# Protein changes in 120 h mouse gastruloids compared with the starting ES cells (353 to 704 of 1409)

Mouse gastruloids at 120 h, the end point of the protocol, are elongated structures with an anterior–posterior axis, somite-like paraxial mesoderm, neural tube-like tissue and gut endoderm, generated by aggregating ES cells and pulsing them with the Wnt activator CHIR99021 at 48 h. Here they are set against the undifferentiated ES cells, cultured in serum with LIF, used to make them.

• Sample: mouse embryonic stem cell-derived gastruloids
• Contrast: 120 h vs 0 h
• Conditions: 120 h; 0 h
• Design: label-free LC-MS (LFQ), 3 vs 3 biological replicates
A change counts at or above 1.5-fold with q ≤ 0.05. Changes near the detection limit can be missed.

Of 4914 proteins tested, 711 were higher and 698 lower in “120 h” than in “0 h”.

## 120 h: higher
• Nt5dc2 (5'-nucleotidase domain containing 2) [2.6x, 3/3 agree]
• Slc27a3 (Long-chain fatty acid transport protein 3) [2.6x, 3/3 agree]
• Chd7 (Chromodomain-helicase-DNA-binding protein 7) [2.6x, 3/3 agree]
• Yeats2 (YEATS domain-containing protein 2) [2.6x, 3/3 agree]
• Cdk4 (Cyclin-dependent kinase 4) [2.6x, 3/3 agree]
• H1f10 (H1 histone family, member X) [2.6x, 3/3 agree]
• Lamp2 (Lysosome-associated membrane glycoprotein 2) [2.6x, 3/3 agree]
• Anxa3 (Annexin A3) [2.6x, 3/3 agree]
• Cxadr (Coxsackievirus and adenovirus receptor homolog) [2.6x, 3/3 agree]
• Rnf213 (E3 ubiquitin-protein ligase RNF213) [2.6x, 3/3 agree]
• Prkra (Interferon-inducible double-stranded RNA-dependent protein kinase activator A) [2.6x, 3/3 agree]
• Nmral1 (NmrA-like family domain-containing protein 1) [2.6x, 3/3 agree]
• Arid3a (AT-rich interactive domain-containing protein 3A) [2.5x, 3/3 agree]
• Lin28b (Protein lin-28 homolog B) [2.5x, 3/3 agree]
• Plcg2 (1-phosphatidylinositol 4,5-bisphosphate phosphodiesterase gamma-2) [2.5x, 3/3 agree]
• Poglut2 (Protein O-glucosyltransferase 2) [2.5x, 3/3 agree]
• Pcbd1 (Pterin-4-alpha-carbinolamine dehydratase) [2.5x, 3/3 agree]
• Tia1 (Cytotoxic granule associated RNA binding protein TIA1) [2.5x, 3/3 agree]
• Dhrs4 (Dehydrogenase/reductase SDR family member 4) [2.5x, 3/3 agree]
• Papss1 (Bifunctional 3'-phosphoadenosine 5'-phosphosulfate synthase 1) [2.5x, 3/3 agree]
• Fasn (Fatty acid synthase) [2.5x, 3/3 agree]
• Gm45808 (Predicted gene 45808) [2.5x, 3/3 agree]
• Oga (Protein O-GlcNAcase) [2.5x, 3/3 agree]
• Uhrf1 (E3 ubiquitin-protein ligase UHRF1) [2.5x, 3/3 agree]
• Lsm6 (U6 snRNA-associated Sm-like protein LSm6) [2.5x, 3/3 agree]
• Selenof (Selenoprotein F) [2.4x, 3/3 agree]
• Psme2 (Proteasome activator complex subunit 2) [2.4x, 3/3 agree]
• Hsd17b7 (3-keto-steroid reductase/17-beta-hydroxysteroid dehydrogenase 7) [2.4x, 3/3 agree]
• Rps6ka3 (Ribosomal protein S6 kinase alpha-3) [2.4x, 3/3 agree]
• Nxn (Nucleoredoxin) [2.4x, 3/3 agree]
• Slc12a9 (Solute carrier family 12 member 9) [2.4x, 2/2 agree]
• Mapre2 (Microtubule-associated protein RP/EB family member 2) [2.4x, 3/3 agree]
• Smarcc2 (SWI/SNF complex subunit SMARCC2) [2.4x, 3/3 agree]
• Mea1 (Male-enhanced antigen 1) [2.4x, 3/3 agree]
• Rap1gds1 (Rap1 GTPase-GDP dissociation stimulator 1) [2.4x, 3/3 agree]
• Cisd2 (CDGSH iron-sulfur domain-containing protein 2) [2.4x, 3/3 agree]
• Ank3 (Ankyrin-3) [2.4x, 3/3 agree]
• Tsen34 (tRNA-splicing endonuclease subunit Sen34) [2.3x, 3/3 agree]
• Casp3 (Caspase-3) [2.3x, 3/3 agree]
• Add1 (Alpha-adducin) [2.3x, 3/3 agree]
• Abracl (Costars family protein ABRACL) [2.3x, 2/2 agree]
• Tsr2 (Pre-rRNA-processing protein TSR2 homolog) [2.3x, 3/3 agree]
• Lsr (Lipolysis-stimulated lipoprotein receptor) [2.3x, 3/3 agree]
• Rbm4 (RNA-binding protein 4) [2.3x, 3/3 agree]
• Maged1 (Melanoma-associated antigen D1) [2.3x, 3/3 agree]
• Commd2 (COMM domain-containing protein 2) [2.3x, 3/3 agree]
• Map2k2 (Dual specificity mitogen-activated protein kinase kinase 2) [2.3x, 3/3 agree]
• Ogfr (Opioid growth factor receptor) [2.3x, 3/3 agree]
• Rhpn2 (Rhophilin-2) [2.3x, 3/3 agree]
• Carhsp1 (Calcium-regulated heat stable protein 1) [2.3x, 3/3 agree]
• Ehmt2 (Histone-lysine N-methyltransferase EHMT2) [2.3x, 3/3 agree]
• Eif4g3 (Eukaryotic translation initiation factor 4 gamma 3) [2.3x, 3/3 agree]
• Hspa13 (Heat shock 70 kDa protein 13) [2.3x, 3/3 agree]
• Ubqln2 (Ubiquilin-2) [2.3x, 3/3 agree]
• Inppl1 (Phosphatidylinositol 3,4,5-trisphosphate 5-phosphatase 2) [2.2x, 3/3 agree]
• Epb41l5 (Band 4.1-like protein 5) [2.2x, 3/3 agree]
• Dut (Deoxyuridine 5'-triphosphate nucleotidohydrolase) [2.2x, 3/3 agree]
• Tmem43 (Transmembrane protein 43) [2.2x, 3/3 agree]
• Slc39a10 (Zinc transporter ZIP10) [2.2x, 3/3 agree]
• Cask (Peripheral plasma membrane protein CASK) [2.2x, 3/3 agree]
• Map2k6 (Dual specificity mitogen-activated protein kinase kinase 6) [2.2x, 3/3 agree]
• Msh3 (DNA mismatch repair protein) [2.2x, 3/3 agree]
• Tcf25 (Ribosome quality control complex subunit TCF25) [2.2x, 3/3 agree]
• Zdbf2 (DBF4-type zinc finger-containing protein 2 homolog) [2.2x, 3/3 agree]
• Prcp (Lysosomal Pro-X carboxypeptidase) [2.2x, 3/3 agree]
• Gusb (Beta-glucuronidase) [2.2x, 3/3 agree]
• Pacs1 (Phosphofurin acidic cluster sorting protein 1) [2.2x, 3/3 agree]
• Txnrd3 (Thioredoxin reductase 3) [2.2x, 3/3 agree]
• Nisch (Nischarin) [2.2x, 3/3 agree]
• Oxa1l (Mitochondrial inner membrane protein OXA1L) [2.2x, 3/3 agree]
• Ldb1 (LIM domain-binding protein 1) [2.2x, 3/3 agree]
• Zmynd8 (Zinc finger, MYND-type containing 8) [2.2x, 3/3 agree]
• Trim32 (E3 ubiquitin-protein ligase TRIM32) [2.1x, 3/3 agree]
• Msi2 (RNA-binding protein Musashi homolog 2) [2.1x, 3/3 agree]
• Glmn (Glomulin) [2.1x, 3/3 agree]
• Cadm1 (Cell adhesion molecule 1) [2.1x, 3/3 agree]
• Arpc3 (Actin-related protein 2/3 complex subunit 3) [2.1x, 3/3 agree]
• Elp4 (Elongator complex protein 4) [2.1x, 3/3 agree]
• Elp5 (Elongator complex protein 5) [2.1x, 3/3 agree]
• Hmgcs1 (Hydroxymethylglutaryl-CoA synthase, cytoplasmic) [2.1x, 3/3 agree]
• Cdca7 (Cell division cycle-associated protein 7) [2.1x, 3/3 agree]
• Ccar2 (Cell cycle and apoptosis regulator protein 2) [2.1x, 3/3 agree]
• Pomp (Proteasome maturation protein) [2.1x, 3/3 agree]
• Gstm5 (Glutathione S-transferase Mu 5) [2.1x, 3/3 agree]
• Rlf (Rearranged L-myc fusion sequence) [2.1x, 3/3 agree]
• Coa3 (Cytochrome c oxidase assembly factor 3 homolog, mitochondrial) [2.1x, 3/3 agree]
• Apeh (Acylamino-acid-releasing enzyme) [2.1x, 3/3 agree]
• Dcaf7 (DDB1- and CUL4-associated factor 7) [2.1x, 3/3 agree]
• Coro7 (Coronin-7) [2.1x, 3/3 agree]
• Alg2 (Alpha-1,3/1,6-mannosyltransferase ALG2) [2.1x, 3/3 agree]
• Actr1a (Alpha-centractin) [2.1x, 3/3 agree]
• Ift74 (Intraflagellar transport protein 74 homolog) [2.1x, 3/3 agree]
• Dctn3 (Dynactin subunit 3) [2.1x, 3/3 agree]
• Dph1 (2-(3-amino-3-carboxypropyl)histidine synthase subunit 1) [2.1x, 3/3 agree]
• Bcar1 (Breast cancer anti-estrogen resistance protein 1) [2.1x, 2/2 agree]
• Nnt (NAD(P) transhydrogenase, mitochondrial) [2x, 3/3 agree]
• Ecpas (Proteasome adapter and scaffold protein ECM29) [2x, 3/3 agree]
• Lin28a (Protein lin-28 homolog A) [2x, 3/3 agree]
• Etv6 (Transcription factor ETV6) [2x, 3/3 agree]
• H1-4 (Histone H1.4) [2x, 3/3 agree]
• Gng5 (Guanine nucleotide-binding protein G(I)/G(S)/G(O) subunit gamma-5) [2x, 3/3 agree]
• Lancl2 (LanC-like protein 2) [2x, 3/3 agree]
• Tbc1d17 (TBC1 domain family member 17) [2x, 3/3 agree]
• Ppp4r3b (Serine/threonine-protein phosphatase 4 regulatory subunit 3B) [2x, 3/3 agree]
• Rab8b (Ras-related protein Rab-8B) [2x, 3/3 agree]
• Ctps2 (CTP synthase 2) [2x, 3/3 agree]
• Hpcal1 (Hippocalcin-like protein 1) [2x, 3/3 agree]
• Acat2 (Acetyl-CoA acetyltransferase, cytosolic) [2x, 3/3 agree]
• Sec11a (Signal peptidase complex catalytic subunit SEC11A) [2x, 3/3 agree]
• Plin2 (Perilipin-2) [2x, 3/3 agree]
• Pmm2 (Phosphomannomutase 2) [2x, 3/3 agree]
• Mettl1 (tRNA (guanine-N(7)-)-methyltransferase) [2x, 3/3 agree]
• Lef1 (Lymphoid enhancer-binding factor 1) [2x, 3/3 agree]
• Fn1 (Fibronectin) [2x, 3/3 agree]
• Hgh1 (Protein HGH1 homolog) [2x, 3/3 agree]
• Vrk2 (Serine/threonine-protein kinase VRK2) [2x, 3/3 agree]
• Mmgt1 (ER membrane protein complex subunit 5) [2x, 3/3 agree]
• Wdr37 (WD repeat-containing protein 37) [2x, 3/3 agree]

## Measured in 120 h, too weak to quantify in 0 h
• Setd7 (Histone-lysine N-methyltransferase SETD7) [3/3 replicates]
• Ikbkb (Inhibitor of nuclear factor kappa-B kinase subunit beta) [3/3 replicates]
• Eml1 (Echinoderm microtubule-associated protein-like 1) [3/3 replicates]
• Cnnm3 (Metal transporter CNNM3) [3/3 replicates]
• Chd3 (Chromodomain helicase DNA binding protein 3) [3/3 replicates]
• Ciz1 (Cip1-interacting zinc-finger protein) [3/3 replicates]
• Pde5a (cGMP-specific 3',5'-cyclic phosphodiesterase) [3/3 replicates]
• Hoxa1 (Homeobox protein Hox-A1) [3/3 replicates]
• Naglu (Alpha-N-acetylglucosaminidase) [3/3 replicates]
• Ago1 (Protein argonaute-1) [3/3 replicates]
• Ccdc85c (Coiled-coil domain-containing protein 85C) [3/3 replicates]
• Pcdhgc3 (Protocadherin gamma-C3) [3/3 replicates]
• Pdzd11 (PDZ domain-containing protein 11) [3/3 replicates]
• Hook3 (Protein Hook homolog 3) [3/3 replicates]
• Greb1 (Protein GREB1) [3/3 replicates]
• Kank1 (KN motif and ankyrin repeat domains 1) [3/3 replicates]
• Gys1 (Glycogen [starch] synthase, muscle) [3/3 replicates]
• Tbc1d22a (TBC1 domain family member 22A) [3/3 replicates]
• Gap43 (Neuromodulin) [3/3 replicates]
• Timm10b (Mitochondrial import inner membrane translocase subunit Tim10 B) [3/3 replicates]
• Baiap2l1 (BAR/IMD domain-containing adapter protein 2-like 1) [3/3 replicates]
• Mgat1 (Alpha-1,3-mannosyl-glycoprotein 2-beta-N-acetylglucosaminyltransferase) [3/3 replicates]
• Pbx1 (Pre-B-cell leukemia transcription factor 1) [3/3 replicates]
• Tcf3 (Transcription factor E2-alpha) [3/3 replicates]
• Vil1 (Villin-1) [3/3 replicates]
• Parp9 (Protein mono-ADP-ribosyltransferase PARP9) [3/3 replicates]
• Dpy19l1 (Protein C-mannosyl-transferase DPY19L1) [3/3 replicates]
• Stxbp4 (Syntaxin-binding protein 4) [3/3 replicates]
• Nav1 (Neuron navigator 1) [3/3 replicates]
• Nmnat1 (Nicotinamide/nicotinic acid mononucleotide adenylyltransferase 1) [3/3 replicates]
• Znf423/Znf521 (Zinc finger protein 423) [3/3 replicates]
• Zfp41 (Zinc finger protein 41) [3/3 replicates]
• Sec22a (Vesicle-trafficking protein SEC22a) [3/3 replicates]
• Ap3b2 (AP-3 complex subunit beta-2) [3/3 replicates]
• Gpalpp1 (GPALPP motifs-containing protein 1) [3/3 replicates]
• Lrrc41 (Leucine-rich repeat-containing protein 41) [3/3 replicates]
• Prkar2b (cAMP-dependent protein kinase type II-beta regulatory subunit) [3/3 replicates]
• Kmt2a (Histone-lysine N-methyltransferase 2A) [3/3 replicates]
• Pcdh1 (Protocadherin 1) [3/3 replicates]
• Tada1 (Transcriptional adapter 1) [3/3 replicates]
• R3hcc1 (R3H and coiled-coil domain-containing protein 1) [3/3 replicates]
• Twnk (Twinkle mtDNA helicase) [3/3 replicates]
• Znf503 (Zinc finger protein 503) [3/3 replicates]
• Ano10 (Anoctamin-10) [3/3 replicates]
• Cdk8 (Cyclin-dependent kinase 8) [3/3 replicates]
• Mettl9 (Protein-L-histidine N-pros-methyltransferase) [3/3 replicates]
• Sulf1 (Extracellular sulfatase Sulf-1) [3/3 replicates]
• Id1 (DNA-binding protein inhibitor ID-1) [3/3 replicates]
• Tmem47 (Transmembrane protein 47) [3/3 replicates]
• Tp53bp2 (Apoptosis-stimulating of p53 protein 2) [3/3 replicates]
• Stk38l (Serine/threonine-protein kinase 38-like) [3/3 replicates]
• Trim26 (Tripartite motif-containing protein 26) [3/3 replicates]
• Eml3 (Echinoderm microtubule-associated protein-like 3) [3/3 replicates]
• Zfp91 (E3 ubiquitin-protein ligase ZFP91) [3/3 replicates]
• Zeb2 (Zinc finger E-box-binding homeobox 2) [3/3 replicates]
• Stau2 (Double-stranded RNA-binding protein Staufen homolog 2) [3/3 replicates]

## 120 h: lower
• Hebp1 (Heme-binding protein 1) [3.1x, 3/3 agree]
• Gfpt2 (Glutamine--fructose-6-phosphate aminotransferase [isomerizing] 2) [3.1x, 3/3 agree]
• Slc25a20 (Mitochondrial carnitine/acylcarnitine carrier protein) [3.1x, 3/3 agree]
• H1-6 (Histone H1t) [3x, 2/2 agree]
• Impa2 (Inositol monophosphatase 2) [3x, 2/2 agree]
• Acsf2 (Medium-chain acyl-CoA ligase ACSF2, mitochondrial) [3x, 3/3 agree]
• Ass1 (Argininosuccinate synthase) [3x, 3/3 agree]
• Anxa6 (Annexin A6) [3x, 3/3 agree]
• Pecr (Peroxisomal trans-2-enoyl-CoA reductase) [3x, 3/3 agree]
• Mkrn1 (RING-type E3 ubiquitin transferase) [3x, 3/3 agree]
• Usp48 (Ubiquitin carboxyl-terminal hydrolase 48) [2.9x, 3/3 agree]
• Inpp5d (Phosphatidylinositol 3,4,5-trisphosphate 5-phosphatase 1) [2.9x, 3/3 agree]
• Bclaf3 (BCLAF1 and THRAP3 family member 3) [2.9x, 3/3 agree]
• Acadm (Medium-chain specific acyl-CoA dehydrogenase, mitochondrial) [2.9x, 3/3 agree]
• Sun1 (SUN domain-containing protein 1) [2.9x, 3/3 agree]
• Flnb (Filamin-B) [2.9x, 3/3 agree]
• Aim2 (Interferon-inducible protein AIM2) [2.9x, 3/3 agree]
• Plec (Plectin) [2.9x, 3/3 agree]
• Gm14295 (Novel KRAB box and zinc finger, C2H2 type domain containing protein) [2.9x, 3/3 agree]
• Myadm (Myeloid-associated differentiation marker) [2.9x, 3/3 agree]
• Usp26 (Ubiquitin carboxyl-terminal hydrolase 26) [2.8x, 3/3 agree]
• Hspg2 (Basement membrane-specific heparan sulfate proteoglycan core protein) [2.8x, 3/3 agree]
• Jup (Junction plakoglobin) [2.8x, 3/3 agree]
• Tuba4a (Tubulin alpha-4A chain) [2.8x, 3/3 agree]
• Pura (Transcriptional activator protein Pur-alpha) [2.8x, 3/3 agree]
• Glrx (Glutaredoxin-1) [2.8x, 3/3 agree]
• Hmmr (Hyaluronan mediated motility receptor) [2.7x, 3/3 agree]
• Ak4 (Adenylate kinase 4, mitochondrial) [2.7x, 3/3 agree]
• Anxa2 (Annexin A2) [2.7x, 3/3 agree]
• Helb (DNA helicase B) [2.7x, 3/3 agree]
• Enpp3 (Ectonucleotide pyrophosphatase/phosphodiesterase family member 3) [2.7x, 3/3 agree]
• Hmces (Abasic site processing protein HMCES) [2.7x, 3/3 agree]
• Lactb2 (Endoribonuclease LACTB2) [2.7x, 3/3 agree]
• Znf106 (Zinc finger protein 106) [2.7x, 3/3 agree]
• Ranbp17 (Ran-binding protein 17) [2.7x, 3/3 agree]
• Gnpnat1 (Glucosamine 6-phosphate N-acetyltransferase) [2.6x, 3/3 agree]
• Hibadh (3-hydroxyisobutyrate dehydrogenase, mitochondrial) [2.6x, 3/3 agree]
• Pdlim1 (PDZ and LIM domain protein 1) [2.6x, 3/3 agree]
• Csrp2 (Cysteine and glycine-rich protein 2) [2.6x, 3/3 agree]
• Lima1 (LIM domain and actin-binding protein 1) [2.6x, 3/3 agree]
• Cnn2 (Calponin-2) [2.6x, 3/3 agree]
• Znf710/Znf366 (Zinc finger protein 710) [2.6x, 2/2 agree]
• Tefm (Transcription elongation factor, mitochondrial) [2.6x, 3/3 agree]
• Selenbp2/Selenbp1 (Selenium-binding protein 2) [2.5x, 3/3 agree]
• Jade1 (Protein Jade-1) [2.5x, 3/3 agree]
• Hk1 (Hexokinase-1) [2.5x, 3/3 agree]
• Aars1 (Alanine--tRNA ligase, cytoplasmic) [2.5x, 3/3 agree]
• Brwd1 (Bromodomain and WD repeat-containing protein 1) [2.5x, 3/3 agree]
• Esyt1 (Extended synaptotagmin-1) [2.5x, 3/3 agree]
• Psph (Phosphoserine phosphatase) [2.5x, 3/3 agree]
• Akap1 (A-kinase anchor protein 1, mitochondrial) [2.5x, 3/3 agree]
• Capg (Macrophage-capping protein) [2.5x, 3/3 agree]
• Igfbp2 (Insulin-like growth factor-binding protein 2) [2.5x, 3/3 agree]
• Akap12 (A-kinase anchor protein 12) [2.5x, 3/3 agree]
• Hdhd5 (Haloacid dehalogenase-like hydrolase domain-containing 5) [2.5x, 3/3 agree]
• Niban2 (Protein Niban 2) [2.4x, 3/3 agree]
• Zc3hav1 (Zinc finger CCCH-type antiviral protein 1) [2.4x, 3/3 agree]
• Fkbp5 (Peptidyl-prolyl cis-trans isomerase FKBP5) [2.4x, 3/3 agree]
• Znf655 (Zinc finger protein 655) [2.4x, 3/3 agree]
• Phaf1 (Phagosome assembly factor 1) [2.4x, 2/2 agree]
• Ckmt1 (Creatine kinase U-type, mitochondrial) [2.4x, 3/3 agree]
• Lasp1 (LIM and SH3 domain protein 1) [2.4x, 3/3 agree]
• Bst2 (Bone marrow stromal antigen 2) [2.4x, 2/2 agree]
• Wnk3 (Serine/threonine-protein kinase WNK3) [2.4x, 3/3 agree]
• Gldc (Glycine dehydrogenase (decarboxylating), mitochondrial) [2.4x, 3/3 agree]
• Eif4a2 (Eukaryotic initiation factor 4A-II) [2.4x, 3/3 agree]
• Eed (Polycomb protein EED) [2.4x, 3/3 agree]
• Arhgap32 (Rho GTPase-activating protein 32) [2.4x, 3/3 agree]
• Rif1 (Telomere-associated protein RIF1) [2.4x, 3/3 agree]
• Sde2 (Splicing regulator SDE2) [2.4x, 3/3 agree]
• Asns (Asparagine synthetase [glutamine-hydrolyzing]) [2.4x, 3/3 agree]
• Jarid2 (Protein Jumonji) [2.4x, 3/3 agree]
• Plcb3 (1-phosphatidylinositol 4,5-bisphosphate phosphodiesterase beta-3) [2.4x, 3/3 agree]
• Slc7a5 (Large neutral amino acids transporter small subunit 1) [2.4x, 3/3 agree]
• Isoc2a (Isochorismatase domain-containing protein 2A) [2.3x, 3/3 agree]
• As3mt (Arsenite methyltransferase) [2.3x, 3/3 agree]
• Acaa2 (3-ketoacyl-CoA thiolase, mitochondrial) [2.3x, 3/3 agree]
• Rhox5 (Homeobox protein Rhox5) [2.3x, 2/2 agree]
• Bcat2 (Branched-chain-amino-acid aminotransferase, mitochondrial) [2.3x, 3/3 agree]
• Rex1bd (Required for excision 1-B domain-containing protein) [2.3x, 3/3 agree]
• Hirip3 (HIRA-interacting protein 3) [2.3x, 3/3 agree]
• Vapa (Vesicle-associated membrane protein-associated protein A) [2.3x, 3/3 agree]
• Cep55 (Centrosomal protein of 55 kDa) [2.3x, 3/3 agree]
• Scpep1 (Retinoid-inducible serine carboxypeptidase) [2.3x, 3/3 agree]
• Oxnad1 (Oxidoreductase NAD-binding domain-containing protein 1) [2.3x, 2/2 agree]
• Ska3 (SKA complex subunit 3) [2.3x, 3/3 agree]
• Eml2 (Echinoderm microtubule-associated protein-like 2) [2.3x, 3/3 agree]
• Ccdc117 (Coiled-coil domain-containing protein 117) [2.3x, 3/3 agree]
• Tmt1a (AAM-B protein) [2.3x, 2/2 agree]
• Ndufaf7 (Protein arginine methyltransferase NDUFAF7, mitochondrial) [2.3x, 2/2 agree]
• Ostf1 (Osteoclast-stimulating factor 1) [2.3x, 3/3 agree]
• Tubb2b (Tubulin beta-2B chain) [2.3x, 3/3 agree]
• Flot2 (Flotillin-2) [2.3x, 3/3 agree]
• Suz12 (Polycomb protein Suz12) [2.3x, 3/3 agree]
• C2cd5 (C2 domain-containing protein 5) [2.3x, 2/2 agree]
• Decr2 (Peroxisomal 2,4-dienoyl-CoA reductase [(3E)-enoyl-CoA-producing]) [2.2x, 3/3 agree]
• Znf451 (E3 SUMO-protein ligase ZNF451) [2.2x, 2/2 agree]
• Acsl1 (Long-chain-fatty-acid--CoA ligase 1) [2.2x, 3/3 agree]
• Vcf1 (VCP nuclear cofactor family member 1) [2.2x, 3/3 agree]
• Znf568 (Zinc finger protein 568) [2.2x, 3/3 agree]
• Hus1 (Checkpoint protein HUS1) [2.2x, 3/3 agree]
• Gpt2 (Alanine aminotransferase 2) [2.2x, 3/3 agree]
• Trim28 (Transcription intermediary factor 1-beta) [2.2x, 3/3 agree]
• Dppa2 (Developmental pluripotency-associated protein 2) [2.2x, 2/2 agree]
• Vasp (Vasodilator-stimulated phosphoprotein) [2.2x, 3/3 agree]
• Tigar (Fructose-2,6-bisphosphatase TIGAR) [2.2x, 3/3 agree]
• Igf2r (Cation-independent mannose-6-phosphate receptor) [2.2x, 3/3 agree]
• Ulk1 (Serine/threonine-protein kinase ULK1) [2.2x, 3/3 agree]
• Blvra (Biliverdin reductase A) [2.2x, 3/3 agree]
• Fxyd6 (FXYD domain-containing ion transport regulator 6) [2.2x, 2/2 agree]
• Pgm2 (Phosphopentomutase) [2.2x, 3/3 agree]
• Ldhb (L-lactate dehydrogenase B chain) [2.2x, 3/3 agree]
• Cisd1 (CDGSH iron-sulfur domain-containing protein 1) [2.1x, 3/3 agree]
• Chmp2a (Charged multivesicular body protein 2a) [2.1x, 2/2 agree]
• Fbxo22 (F-box only protein 22) [2.1x, 3/3 agree]
• Akr1b8 (Aldose reductase-related protein 2) [2.1x, 2/2 agree]
• Mthfd2 (Bifunctional methylenetetrahydrofolate dehydrogenase/cyclohydrolase, mitochondrial) [2.1x, 3/3 agree]
• Got1 (Aspartate aminotransferase, cytoplasmic) [2.1x, 3/3 agree]
• Ino80 (Chromatin-remodeling ATPase INO80) [2.1x, 3/3 agree]

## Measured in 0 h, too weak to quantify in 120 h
• Gm10439 (Predicted gene 10439) [3/3 replicates]
• Pex3 (Peroxisomal biogenesis factor 3) [3/3 replicates]
• Dnajc6 (Auxilin) [3/3 replicates]
• Pgam2 (Phosphoglycerate mutase 2) [3/3 replicates]
• Pvr (Cd155) [3/3 replicates]
• Zfp640 (KRAB zinc finger protein 6D) [3/3 replicates]
• Slc20a1 (Sodium-dependent phosphate transporter 1) [3/3 replicates]
• Ldhc (L-lactate dehydrogenase C chain) [3/3 replicates]
• Gnpda2 (Glucosamine-6-phosphate deaminase 2) [3/3 replicates]
• Gm14305 (Novel KRAB box and zinc finger, C2H2 type domain containing protein) [3/3 replicates]
• Padi2 (Protein-arginine deiminase type-2) [3/3 replicates]
• Wdr44 (WD repeat-containing protein 44) [3/3 replicates]
• Ptk2b (Protein-tyrosine kinase 2-beta) [3/3 replicates]
• Pla2g6 (85/88 kDa calcium-independent phospholipase A2) [3/3 replicates]
• Slc25a40 (Mitochondrial glutathione transporter SLC25A40) [3/3 replicates]
• Arhgap8 (Rho GTPase-activating protein 8) [3/3 replicates]
• Snupn (Snurportin-1) [3/3 replicates]
• Stat2 (Signal transducer and activator of transcription 2) [3/3 replicates]
• Ca13 (Carbonic anhydrase 13) [3/3 replicates]
• Mtg1 (Mitochondrial ribosome-associated GTPase 1) [3/3 replicates]
• Syce1 (Synaptonemal complex central element protein 1) [3/3 replicates]
• Ankrd46 (Ankyrin repeat domain-containing protein 46) [3/3 replicates]
• Epb41l1 (Band 4.1-like protein 1) [3/3 replicates]
• Cdyl2 (Chromodomain Y-like protein 2) [3/3 replicates]
• Ggact (Gamma-glutamylaminecyclotransferase) [3/3 replicates]
• Exd2 (Exonuclease 3'-5' domain-containing protein 2) [3/3 replicates]
• Hacd2 (Very-long-chain (3R)-3-hydroxyacyl-CoA dehydratase 2) [3/3 replicates]
• Bicral (BRD4-interacting chromatin-remodeling complex-associated protein-like) [3/3 replicates]
• Bdh2 (Dehydrogenase/reductase SDR family member 6) [3/3 replicates]
• Trmt13 (tRNA:m(4)X modification enzyme TRM13 homolog) [3/3 replicates]
• Fam83d (Protein FAM83D) [3/3 replicates]
• Jam2 (Junctional adhesion molecule B) [3/3 replicates]
• Mis18a (Protein Mis18-alpha) [3/3 replicates]
• Mitd1 (MIT domain-containing protein 1) [3/3 replicates]
• B4galnt3 (Beta-1,4-N-acetylgalactosaminyltransferase 3) [3/3 replicates]
• Svil (Supervillin) [3/3 replicates]
• Zfp640 [3/3 replicates]
• Spry4 (Protein sprouty homolog 4) [3/3 replicates]
• Sap30l (Histone deacetylase complex subunit SAP30L) [3/3 replicates]
• Zfc3h1 (Zinc finger, C3H1-type containing) [3/3 replicates]
• Shfl (Shiftless antiviral inhibitor of ribosomal frameshifting protein homolog) [3/3 replicates]
• Tmppe (Transmembrane protein with metallophosphoesterase domain) [3/3 replicates]
• Sap25 (Histone deacetylase complex subunit SAP25) [3/3 replicates]
• Folr1 (Folate receptor alpha) [3/3 replicates]
• Otud6a (OTU domain-containing protein 6A) [3/3 replicates]
• Gm9 (Predicted gene 9) [3/3 replicates]
• Mef2d (Myocyte-specific enhancer factor 2D) [3/3 replicates]
• Nlrp4f (NACHT, LRR and PYD domains-containing protein 4F) [3/3 replicates]
• Bcap29 (B-cell receptor-associated protein 29) [3/3 replicates]
• Mtm1 (Myotubularin) [3/3 replicates]
• Inf2 (Inverted formin-2) [3/3 replicates]
• Tet2 (Methylcytosine dioxygenase TET2) [3/3 replicates]
• Ctsc (Dipeptidyl peptidase 1) [3/3 replicates]
• Fam177a1 (Protein FAM177A1) [3/3 replicates]
• H2rsp (HAI-2 related small peptide) [3/3 replicates]
• Slc67a1 (Solute carrier family 22 member 18) [3/3 replicates]
• Stx3 (Syntaxin-3) [3/3 replicates]
• Ooep (Oocyte-expressed protein homolog) [3/3 replicates]
• Zfp975 (Predicted gene, EG434179) [3/3 replicates]